## Mus musculus Ush2A Usherin

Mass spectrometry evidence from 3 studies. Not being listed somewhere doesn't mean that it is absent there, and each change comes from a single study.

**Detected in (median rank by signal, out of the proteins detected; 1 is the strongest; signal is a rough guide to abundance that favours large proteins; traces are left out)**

• cortical GFP-negative cells: #1300 of 3900 (2 studies, 1100 to 1600)
• retina: #3600 of 7300 (1 study)

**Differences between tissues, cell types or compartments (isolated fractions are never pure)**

• Mus musculus; GFP-positive interneurons vs GFP-negative cells, both from sham mice: 4× higher (n=6)